# Amyloid-beta precursor protein (App), Mus musculus [P12023] (entries 1 to 182 of 364)

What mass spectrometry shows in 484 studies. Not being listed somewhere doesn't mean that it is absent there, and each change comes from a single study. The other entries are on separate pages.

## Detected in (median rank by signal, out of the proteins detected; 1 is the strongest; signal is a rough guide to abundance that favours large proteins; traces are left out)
  cerebrospinal fluid — rank 22 of 900 (8 studies, middle half 16 to 34)
  brain interstitial fluid — rank 100 of 510 (1 study)
  pulmonary artery smooth muscle cells — rank 250 of 2200 (1 study)
  amniotic fluid — rank 150 of 530 (1 study)
  Purkinje cells — rank 440 of 2600 (1 study)
  bone marrow inflammatory monocytes — rank 750 of 6700 (1 study)
  nucleus pulposus — rank 640 of 4300 (1 study)
  primary neurons — rank 950 of 9200 (1 study)
  cortico-hippocampal neurons — rank 630 of 3800 (1 study)
  saliva — rank 550 of 2700 (1 study)
  lung fibroblasts — rank 950 of 7100 (1 study)
  thoracic aorta — rank 1000 of 7900 (1 study)
  thalamus — rank 890 of 5200 (2 studies, 820 to 970)
  prefrontal cortex — rank 940 of 5600 (4 studies, 690 to 1100)
  cerebral cortex — rank 880 of 4800 (14 studies, middle half 620 to 1100)
  bronchoalveolar lavage fluid — rank 560 of 1900 (2 studies, 350 to 760)
  intestinal crypts — rank 840 of 4100 (1 study)
  cultured hippocampal neurons — rank 880 of 4400 (1 study)
  cortex — rank 680 of 2500 (5 studies, 510 to 1600)
  podocytes — rank 1000 of 5500 (2 studies, 400 to 1600)
  hippocampus — rank 890 of 4100 (44 studies, middle half 730 to 1100)
  striatum — rank 980 of 4900 (10 studies, middle half 690 to 1300)
  frontal cortex — rank 910 of 4200 (3 studies, 870 to 980)
  mIMCD3 cells — rank 1100 of 5400 (1 study)
  aorta — rank 910 of 4000 (4 studies, 230 to 2200)
  urine — rank 360 of 610 (5 studies, 230 to 400)
  hippocampal neurons — rank 1300 of 7300 (2 studies, 990 to 1500)
  glomeruli — rank 1500 of 9700 (1 study)
  corpus callosum — rank 1100 of 5100 (2 studies, 710 to 1500)
  peritoneal macrophages — rank 1300 of 6800 (1 study)
  embryo head — rank 1400 of 7400 (1 study)
  NSC-34 cells — rank 1300 of 6300 (1 study)
  mixed forebrain culture — rank 930 of 3300 (1 study)
  brain — rank 1100 of 4400 (44 studies, middle half 750 to 1300)
  cortical neurons — rank 1200 of 4900 (7 studies, 660 to 1700)
  medial prefrontal cortex — rank 810 of 2400 (1 study)
  blood plasma — rank 820 of 2400 (1 study)
  renal proximal tubule cells — rank 760 of 2000 (1 study)
  hippocampal CA pyramidal cell layer — rank 1000 of 3800 (1 study)
  ventral tegmental area — rank 980 of 3200 (1 study)
  Neuro-2a cells — rank 1600 of 6900 (3 studies, 1300 to 3200)
  hypothalamus — rank 1400 of 5000 (8 studies, middle half 1300 to 1600)
  fibroblasts — rank 1700 of 7900 (1 study)
  forebrain excitatory neurons — rank 1300 of 4700 (1 study)
  motor cortex — rank 900 of 2100 (1 study)
  brainstem — rank 1400 of 5000 (2 studies, 1200 to 1600)
  aortic arch — rank 820 of 1700 (1 study)
  spinal cord — rank 1200 of 3400 (4 studies, 980 to 1300)
  pericytes — rank 1400 of 5000 (1 study)
  cortical astrocytes — rank 1700 of 6500 (1 study)
  brain endothelial cells — rank 1400 of 4300 (5 studies, 1000 to 1800)
  olfactory bulb — rank 1300 of 3600 (3 studies, 1100 to 1800)
  peritoneal exudate cells — rank 1500 of 4700 (1 study)
  dorsal root ganglion — rank 2000 of 7900 (3 studies, 1900 to 2000)
  C2C12 myotubes — rank 1600 of 4700 (2 studies, 1500 to 1600)
  nucleus accumbens — rank 1000 of 1900 (3 studies, 690 to 1600)
  cerebellum — rank 1400 of 3500 (12 studies, middle half 960 to 1500)
  cortical neurons (Mus musculus with West Nile virus) — rank 1600 of 4800 (1 study)
  embryonic fibroblasts — rank 1900 of 6500 (18 studies, middle half 1500 to 3200)
  neuroblastoma tumor — rank 2200 of 8200 (2 studies, 1400 to 2900)
  calvarial osteoblasts — rank 1700 of 4800 (1 study)
  cochlea — rank 860 of 1300 (1 study)
  bone marrow neutrophils — rank 1600 of 4000 (3 studies, 820 to 1700)
  lung — rank 1800 of 5400 (20 studies, middle half 1300 to 2100)
  caudate putamen — rank 950 of 1500 (1 study)
  synovial fluid — rank 1100 of 2000 (1 study)
  dentate gyrus — rank 1600 of 3800 (2 studies, 1500 to 1700)
  forebrain — rank 1800 of 4700 (2 studies, 850 to 2700)
  GT1-7 cells — rank 1600 of 3700 (1 study)
  hippocampal slice culture — rank 1100 of 1700 (1 study)
  sublingual gland — rank 1700 of 3900 (1 study)
  medial forebrain bundle — rank 1000 of 1500 (1 study)
  C2C12 cells — rank 2100 of 6100 (2 studies, 2000 to 2200)
  kidney glomerulus — rank 2500 of 8800 (1 study)
  jejunum — rank 2400 of 7600 (2 studies, 1700 to 3000)
  sciatic nerve — rank 2000 of 5500 (6 studies, 1400 to 3100)
  intestine — rank 2400 of 7800 (2 studies, 2000 to 2800)
  RAW264.7 cells — rank 1500 of 2800 (1 study)
  diaphragm — rank 2200 of 6100 (1 study)
  kidney — rank 2100 of 5800 (19 studies, middle half 1900 to 2600)
  colon epithelial cells — rank 2100 of 5800 (4 studies, 1800 to 2200)
  aortic root — rank 1400 of 2400 (1 study)
  lymph node fibroblastic reticular cells — rank 1500 of 2800 (1 study)
  gonadal white adipocytes — rank 2500 of 7600 (1 study)
  glomerular endothelial cells — rank 1800 of 4000 (1 study)
  dentate gyrus granule cell layer — rank 1800 of 3700 (1 study)
  bone marrow monocytes — rank 1900 of 4100 (1 study)
  N9 microglia — rank 2300 of 6300 (1 study)
  cerebral microvessels — rank 1400 of 2300 (1 study)
  colon epithelium (Mus musculus with Citrobacter rodentium) — rank 2300 of 6300 (1 study)
  liver sinusoidal endothelial cells — rank 2400 of 6500 (1 study)
  submandibular gland — rank 1900 of 3900 (1 study)
  subcutaneous adipose tissue — rank 2800 of 8700 (1 study)
  ovary — rank 2300 of 5900 (1 study)
  midbrain — rank 2200 of 5100 (1 study)
  intestinal organoids — rank 1800 of 3600 (2 studies, 1700 to 2000)
  liver-recruited macrophages — rank 2100 of 4600 (1 study)
  abscess interface (Mus musculus with Staphylococcus aureus) — rank 1500 of 2200 (1 study)
  neural progenitor cells — rank 1500 of 2400 (1 study)
  macrophages — rank 2300 of 5500 (2 studies, 1800 to 2900)
  3T3-L1 adipocytes — rank 1700 of 3000 (1 study)
  kidney tubules — rank 2500 of 6100 (2 studies, 2300 to 2700)
  astrocytes — rank 2700 of 6800 (2 studies, 2400 to 3000)
  glomerulus — rank 2300 of 5100 (4 studies, 1600 to 3000)
  mesangial cells — rank 1900 of 3500 (1 study)
  intestinal epithelial cells — rank 2800 of 7300 (1 study)
  lung adenocarcinoma cells — rank 2500 of 5500 (1 study)
  circle of Willis — rank 2100 of 4000 (1 study)
  epididymal white adipose tissue — rank 2600 of 6200 (3 studies, 740 to 3300)
  hepatoma cells — rank 3100 of 8600 (1 study)
  visceral adipose tissue — rank 2700 of 6300 (2 studies)
  small intestine — rank 2700 of 6000 (2 studies, 2000 to 3300)
  NCU10K cells — rank 2100 of 3600 (1 study)
  somites — rank 3100 of 7800 (1 study)
  blood myeloid cells — rank 2700 of 6000 (1 study)
  immortalized bone marrow-derived macrophages — rank 2300 of 4200 (2 studies, 2100 to 2500)
  femur — rank 2200 of 3700 (2 studies, 240 to 4100)
  skin fibroblasts — rank 2600 of 5400 (1 study)
  neural stem cells — rank 2900 of 6500 (2 studies, 1900 to 3900)
  KP-1 cells — rank 2200 of 3600 (1 study)
  cardiomyocytes — rank 2700 of 5500 (1 study)
  lung tumor — rank 2600 of 5000 (2 studies, 2500 to 2700)
  pancreatic cancer organoids — rank 2600 of 5100 (1 study)
  pancreatic cancer cells — rank 3100 of 7100 (1 study)
  embryonic cerebral cortex — rank 2900 of 6200 (2 studies, 2500 to 3400)
  lens — rank 2100 of 3200 (1 study)
  MIN6 cells — rank 2800 of 5600 (2 studies, 1500 to 4200)
  reprogrammed hepatocytes — rank 2300 of 3800 (1 study)
  Y1 cells — rank 2200 of 3400 (1 study)
  posterior presomitic mesoderm — rank 3400 of 7800 (1 study)
  anterior presomitic mesoderm — rank 3400 of 7800 (1 study)
  CLU177 cells — rank 2500 of 4100 (1 study)
  spinal cord macrophages — rank 3500 of 8400 (1 study)
  AML12 cells — rank 2900 of 5600 (2 studies, 2000 to 3800)
  small intestine epithelium — rank 2700 of 4900 (1 study)
  KPK cells — rank 2400 of 3700 (1 study)
  NIH-3T3 cells — rank 3100 of 6200 (4 studies, 3000 to 3500)
  tenocytes — rank 3100 of 6200 (1 study)
  microglia — rank 3200 of 6700 (6 studies, 2200 to 4400)
  liver endothelial cells — rank 2500 of 4100 (1 study)
  bone marrow-derived macrophages — rank 3200 of 6300 (5 studies, 980 to 4100)
  lung neutrophils — rank 2600 of 4200 (1 study)
  hippocampal graft (Homo sapiens with Mus musculus) — rank 3500 of 7600 (1 study)
  back skin — rank 2400 of 3600 (1 study)
  bone marrow — rank 3100 of 5800 (2 studies, 1000 to 5100)
  gonadal adipose tissue — rank 3200 of 6400 (1 study)
  MEF cells — rank 2900 of 5100 (1 study)
  stomach — rank 3600 of 7700 (3 studies, 3400 to 3800)
  cortical cultures — rank 2700 of 4200 (1 study)
  primary myoblasts — rank 3000 of 5000 (2 studies, 2200 to 3700)
  LM3 cells — rank 3200 of 5800 (1 study)
  Hoxb8-derived macrophages — rank 2700 of 4300 (1 study)
  proximal colon — rank 3200 of 5900 (1 study)
  alveolar type 2 cells — rank 2600 of 3700 (1 study)
  large intestine — rank 3600 of 7300 (1 study)
  inhibitory forebrain neurons — rank 2600 of 3800 (1 study)
  ileum — rank 3300 of 6100 (1 study)
  Hepa 1-6 cells — rank 3300 of 6100 (2 studies, 3000 to 3700)
  cortical cultures (Mus musculus with Human alphaherpesvirus 1) — rank 2700 of 4100 (1 study)
  bEnd.3 cells — rank 3100 of 5300 (2 studies, 3000 to 3200)
  colon — rank 3900 of 8200 (4 studies, 1900 to 5200)
  kidney medullary cells — rank 2800 of 4200 (1 study)
  retina — rank 3600 of 6700 (4 studies, 1700 to 3900)
  gastric epithelial cells — rank 2900 of 4400 (1 study)
  pancreatic islets — rank 4100 of 8500 (2 studies, 3600 to 4600)
  iKras PDAC cells — rank 3300 of 5100 (1 study)
  distal colon — rank 3600 of 6000 (1 study)
  heart left ventricle — rank 3300 of 5000 (1 study)
  pancreas — rank 4100 of 7400 (2 studies, 3800 to 4400)
  peritoneal mast cells — rank 3300 of 4700 (1 study)
  J774A.1 cells — rank 3700 of 5900 (1 study)
  spleen — rank 4300 of 8300 (3 studies, 3700 to 5500)
  skeletal muscle — rank 4200 of 7500 (2 studies, 3100 to 5300)
  IMG microglial cells — rank 4300 of 7700 (2 studies, 4200 to 4400)
  small cell lung cancer cells — rank 3700 of 5700 (1 study)
  heart — rank 3700 of 5700 (4 studies, 3100 to 4200)
  brown adipose tissue — rank 3800 of 6000 (3 studies, 2900 to 4200)
  subcutaneous white adipose tissue — rank 4200 of 7100 (2 studies, 3800 to 4600)
  cardiac outflow tract — rank 4000 of 6200 (1 study)
  cultured microglia — rank 4200 of 7000 (1 study)
  hepatocytes — rank 4300 of 7100 (2 studies, 3800 to 4900)
  paw skin — rank 4400 of 6900 (2 studies, 4400 to 4500)